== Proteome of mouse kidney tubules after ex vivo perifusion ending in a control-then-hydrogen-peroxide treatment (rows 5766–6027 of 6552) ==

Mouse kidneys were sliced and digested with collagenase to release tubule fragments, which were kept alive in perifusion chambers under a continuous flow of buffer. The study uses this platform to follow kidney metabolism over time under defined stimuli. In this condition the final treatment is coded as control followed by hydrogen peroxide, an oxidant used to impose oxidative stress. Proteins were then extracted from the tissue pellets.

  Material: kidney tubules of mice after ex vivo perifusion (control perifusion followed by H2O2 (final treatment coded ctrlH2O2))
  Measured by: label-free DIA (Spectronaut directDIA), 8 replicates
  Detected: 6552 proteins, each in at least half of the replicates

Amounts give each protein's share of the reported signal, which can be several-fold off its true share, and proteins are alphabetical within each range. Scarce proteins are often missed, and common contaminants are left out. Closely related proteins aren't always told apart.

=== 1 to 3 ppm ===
gene	protein
2410002F23Rik	RIKEN cDNA 2410002F23 gene
Aaas	Aladin
Actr8	Actin-related protein 8
Afap1l2	Actin filament-associated protein 1-like 2
Akap13	A-kinase anchor protein 13
Aldh18a1	Delta-1-pyrroline-5-carboxylate synthase
Ambra1	Activating molecule in BECN1-regulated autophagy protein 1
Anapc5	Anaphase-promoting complex subunit 5
Angel2	Protein angel homolog 2
Ankle2	Ankyrin repeat and LEM domain-containing protein 2
Ankrd40	Ankyrin repeat domain-containing protein 40
Ap4b1	AP-4 complex subunit beta-1
Apc	Adenomatous polyposis coli protein
Ar	Androgen receptor
Arhgap29	Rho GTPase-activating protein 29
Arhgef10l	Rho guanine nucleotide exchange factor 10-like protein
Arhgef11	Rho guanine nucleotide exchange factor (GEF) 11
Arih1	E3 ubiquitin-protein ligase ARIH1
Arsk	Arylsulfatase K
Aven	Cell death regulator Aven
Bbs7	BBSome complex member BBS7
Bcar3	Breast cancer anti-estrogen resistance protein 3 homolog
Bcl7b	B-cell CLL/lymphoma 7 protein family member B
Bet1	BET1 homolog
Bltp1	Bridge-like lipid transfer protein family member 1
Brd1	Bromodomain-containing protein 1
Cacna2d1	Voltage-dependent calcium channel subunit alpha-2/delta-1
Card10	Caspase recruitment domain-containing protein 10
Ccdc186	Coiled-coil domain-containing protein 186
Cckar	Cholecystokinin receptor type A
Cdc40	Pre-mRNA-processing factor 17
Cdh5	Cadherin-5
Cemip2	Cell surface hyaluronidase
Clns1a	Methylosome subunit pICln
Coro1a	Coronin-1A
Coro2a	Coronin-2A
Coro2b	Coronin-2B
Crb2	Protein crumbs homolog 2
Crybg1	Crystallin beta-gamma domain containing 1
Cwc27	Spliceosome-associated protein CWC27 homolog
Cyp2j13	Cytochrome P450, family 2, subfamily j, polypeptide 13
Cyp7b1	Cytochrome P450 7B1
Dennd3	DENN domain-containing protein 3
Dennd5a	DENN domain-containing protein 5A
Dhrsx	Polyprenol dehydrogenase
Dhx35	RNA helicase
Dhx38	RNA helicase
Dido1	Death-inducer obliterator 1
Dlg5	Disks large homolog 5
Dlgap4	Disks large-associated protein 4
Dnaaf9	Dynein axonemal assembly factor 9
Dnah10	Dynein, axonemal, heavy chain 10
Dnajb14	DnaJ homolog subfamily B member 14
Dnajc15	DnaJ homolog subfamily C member 15
Dnmt1	DNA (cytosine-5)-methyltransferase 1
Dnmt3a	DNA (cytosine-5)-methyltransferase 3A
Dock6	Dedicator of cytokinesis protein 6
Dym	Dymeclin
Dync2i2	Cytoplasmic dynein 2 intermediate chain 2
Ehmt1	Histone-lysine N-methyltransferase EHMT1
Ehmt2	Histone-lysine N-methyltransferase EHMT2
Eif2d	Eukaryotic translation initiation factor 2D
Epg5	Ectopic P granules protein 5 homolog
Ercc3	General transcription and DNA repair factor IIH helicase/translocase subunit XPB
Exosc1	Exosome complex component CSL4
Exosc4	Exosome complex component RRP41
Fam120c	Constitutive coactivator of PPAR-gamma-like protein 2
Fam13a	Protein FAM13A
Fam76b	Protein FAM76B
Fbxl4	F-box/LRR-repeat protein 4
Fbxo3	F-box only protein 3
Fdft1	Squalene synthase
Fetub	Fetuin-B
Fmnl3	Formin-like protein 3
Fnbp4	Formin-binding protein 4
Foxp1	Forkhead box protein P1
Fras1	Extracellular matrix organizing protein FRAS1
Gbp2	Guanylate-binding protein 2
Gga3	ADP-ribosylation factor-binding protein GGA3
Ggps1	Geranylgeranyl pyrophosphate synthase
Gkap1	G kinase-anchoring protein 1
Glipr2	Golgi-associated plant pathogenesis-related protein 1
Gnl2	Nucleolar GTP-binding protein 2
Grip1	Glutamate receptor-interacting protein 1
Grn	Progranulin
Gsdme	Gasdermin-E
Gstm4	Glutathione S-transferase Mu 4
Gtf2h2	General transcription factor IIH subunit 2
Hdac11	Histone deacetylase 11
Helb	DNA helicase B
Herc1	HECT and RLD domain containing E3 ubiquitin protein ligase family member 1
Htra1	Serine protease HTRA1
Icmt	Protein-S-isoprenylcysteine O-methyltransferase
Igf2bp1	Insulin-like growth factor 2 mRNA-binding protein 1
Igha	Immunoglobulin heavy constant alpha
Il10rb	Interleukin-10 receptor subunit beta
Il13ra1	Interleukin-13 receptor subunit alpha-1
Ildr1	Immunoglobulin-like domain-containing receptor 1
Ints2	Integrator complex subunit 2
Ip6k1	Inositol hexakisphosphate kinase 1
Itk	Tyrosine-protein kinase ITK/TSK
Iws1	Protein IWS1 homolog
Kalrn	Kalirin
Kansl3	KAT8 regulatory NSL complex subunit 3
Kat6a	Histone acetyltransferase KAT6A
Kat7	Histone acetyltransferase KAT7
Katnb1	Katanin p80 WD40 repeat-containing subunit B1
Kcmf1	E3 ubiquitin-protein ligase KCMF1
Kcnab2	Voltage-gated potassium channel subunit beta-2
Kctd12b	Potassium channel tetramerisation domain containing 12b
Kdf1	Keratinocyte differentiation factor 1
Keap1	Kelch-like ECH-associated protein 1
Ldb3	LIM domain-binding protein 3
Leo1	RNA polymerase-associated protein LEO1
Llgl1	Lethal(2) giant larvae protein homolog 1
Loxl2	Lysyl oxidase homolog 2
Lrch1	Leucine-rich repeat and calponin homology domain-containing protein 1
Lrrc41	Leucine-rich repeat-containing protein 41
Lsm12	Protein LSM12
Luzp1	Leucine zipper protein 1
Maco1	Macoilin
Madd	MAP kinase-activating death domain protein
Man2a2	Alpha-mannosidase 2x
Map2k5	Dual specificity mitogen-activated protein kinase kinase 5
Map3k3	Mitogen-activated protein kinase kinase kinase 3
Map3k7	Mitogen-activated protein kinase kinase kinase 7
Map4k2	Mitogen-activated protein kinase kinase kinase kinase 2
Map4k4	Mitogen-activated protein kinase kinase kinase kinase 4
Mblac2	Acyl-coenzyme A thioesterase MBLAC2
Mcam	Cell surface glycoprotein MUC18
Med1	Mediator of RNA polymerase II transcription subunit 1
Med15	Mediator of RNA polymerase II transcription subunit 15
Med23	Mediator of RNA polymerase II transcription subunit 23
Med27	Mediator of RNA polymerase II transcription subunit 27
Mettl13	eEF1A lysine and N-terminal methyltransferase
Mettl8	tRNA N(3)-cytidine methyltransferase METTL8, mitochondrial
Mgmt	Methylated-DNA--protein-cysteine methyltransferase
Mical1	[F-actin]-monooxygenase MICAL1
Micall1	MICAL-like protein 1
Mindy4	Probable ubiquitin carboxyl-terminal hydrolase MINDY-4
Minpp1	Multiple inositol polyphosphate phosphatase 1
Morc2a	ATPase MORC2A
Mospd1	Motile sperm domain-containing protein 1
Mphosph10	U3 small nucleolar ribonucleoprotein protein MPP10
Mthfd2l	Bifunctional methylenetetrahydrofolate dehydrogenase/cyclohydrolase 2, mitochondrial
Mvb12a	Multivesicular body subunit 12A
Myo9a	Unconventional myosin-IXa
Myzap	Myocardial zonula adherens protein
Ncdn	Neurochondrin
Ndc1	Nucleoporin NDC1
Nde1	Nuclear distribution protein nudE homolog 1
Nfkbib	NF-kappa-B inhibitor beta
Nfx1	Transcriptional repressor NF-X1
Nmd3	60S ribosomal export protein NMD3
Nostrin	Nostrin
Obp1b	Odorant-binding protein 1b
Ostc	Oligosaccharyltransferase complex subunit OSTC
Pacs2	Phosphofurin acidic cluster sorting protein 2
Pank3	Pantothenate kinase 3
Pard3b	Partitioning defective 3 homolog B
Pdlim1	PDZ and LIM domain protein 1
Pdlim3	PDZ and LIM domain protein 3
Phf2	Lysine-specific demethylase PHF2
Phf3	PHD finger protein 3
Phka2	Phosphorylase b kinase regulatory subunit alpha, liver isoform
Pigu	GPI-anchor transamidase component PIGU
Pld1	Phospholipase D1
Plekhh1	Pleckstrin homology domain-containing family H member 1
Plxna1	Plexin-A1
Pogz	Pogo transposable element with ZNF domain
Pold1	DNA polymerase delta catalytic subunit
Polr3d	DNA-directed RNA polymerase III subunit RPC4
Postn	Periostin
Ppan	Suppressor of SWI4 1 homolog
Ppp1r12b	Protein phosphatase 1 regulatory subunit 12B
Ppp1r14b	Protein phosphatase 1 regulatory subunit 14B
Prkdc	DNA-dependent protein kinase catalytic subunit
Prpf18	Pre-mRNA-splicing factor 18
Ptpn3	Tyrosine-protein phosphatase non-receptor type 3
Ptpn4	Tyrosine-protein phosphatase non-receptor type 4
Pum3	Pumilio homolog 3
Q9DAY5	UPF0669 protein C6orf120 homolog
Qsox1	Sulfhydryl oxidase 1
R3hcc1	R3H and coiled-coil domain-containing protein 1
R3hdm1	R3H domain containing 1
Rasa1	RAS p21 protein activator 1
Rfx5	DNA-binding protein Rfx5
Rilp	Rab-interacting lysosomal protein
Rnf31	E3 ubiquitin-protein ligase RNF31
Rps6ka4	Ribosomal protein S6 kinase alpha-4
Rreb1	Ras-responsive element-binding protein 1
Rrp1	Ribosomal RNA processing protein 1 homolog A
Rsf1	Remodeling and spacing factor 1
Rxrb	Retinoic acid receptor RXR-beta
Sarg	Specifically androgen-regulated gene protein
Scnn1a	Epithelial sodium channel subunit alpha
Sdc4	Syndecan-4
Sec14l1	SEC14-like protein 1
Sema4a	Semaphorin-4A
Sgms2	Phosphatidylcholine:ceramide cholinephosphotransferase 2
Sgsh	Heparan N-sulfatase
Shroom3	Protein Shroom3
Sirt4	NAD-dependent protein lipoamidase sirtuin-4, mitochondrial
Slc16a14	Monocarboxylate transporter 14
Slc1a4	Neutral amino acid transporter A
Slc25a24	Mitochondrial adenyl nucleotide antiporter SLC25A24
Slc36a1	Proton-coupled amino acid transporter 1
Slc39a10	Zinc transporter ZIP10
Slc5a11	Sodium/myo-inositol cotransporter 2
Slx9	Ribosome biogenesis protein SLX9 homolog
Smc4	Structural maintenance of chromosomes protein 4
Smchd1	Structural maintenance of chromosomes flexible hinge domain-containing protein 1
Smg9	Nonsense-mediated mRNA decay factor SMG9
Sos2	Son of sevenless homolog 2
Sparc	SPARC
Specc1	Cytospin-B
Spg11	Spatacsin
Srgap2	SLIT-ROBO Rho GTPase-activating protein 2
Steep1	STING ER exit protein
Stk11	Serine/threonine-protein kinase STK11
Stn1	CST complex subunit STN1
Ston2	Stonin-2
Tasor2	Protein TASOR 2
Tbc1d2	TBC1 domain family member 2A
Tex14	Inactive serine/threonine-protein kinase TEX14
Thap11	THAP domain-containing protein 11
Thyn1	Thymocyte nuclear protein 1
Tjap1	Tight junction-associated protein 1
Tmem176a	Transmembrane protein 176A
Tmem51	Transmembrane protein 51
Tmem67	Meckelin
Tmub2	Transmembrane and ubiquitin-like domain-containing protein 2
Tnc	Tenascin
Tox4	TOX high mobility group box family member 4
Tp53bp1	TP53-binding protein 1
Trim24	Transcription intermediary factor 1-alpha
Trim44	Tripartite motif-containing protein 44
Trim65	E3 ubiquitin-protein ligase TRIM65
Tsen34	tRNA-splicing endonuclease subunit Sen34
Tspan14	Tetraspanin-14
Ttc27	Tetratricopeptide repeat protein 27
Tut7	Terminal uridylyltransferase 7
Urb1	Nucleolar pre-ribosomal-associated protein 1
Uri1	Unconventional prefoldin RPB5 interactor
Usp20	Ubiquitin carboxyl-terminal hydrolase 20
Usp32	Ubiquitin carboxyl-terminal hydrolase 32
Utp14a	U3 small nucleolar RNA-associated protein 14 homolog A
Utp15	U3 small nucleolar RNA-associated protein 15 homolog
Utp18	U3 small nucleolar RNA-associated protein 18 homolog
Utp25	U3 small nucleolar RNA-associated protein 25 homolog
Utp6	U3 small nucleolar RNA-associated protein 6 homolog
Vps13b	Intermembrane lipid transfer protein VPS13B
Wac	WW domain-containing adapter protein with coiled-coil
Wdr55	WD repeat-containing protein 55
Wdr70	WD repeat-containing protein 70
Xpo4	Exportin-4
Zc3h13	Zinc finger CCCH domain-containing protein 13
Zmym2	Zinc finger MYM-type protein 2
Znf219	Zinc finger protein 219
Znf787	Zinc finger protein 787
Znf800	Zinc finger protein 800
Znf830	Zinc finger protein 830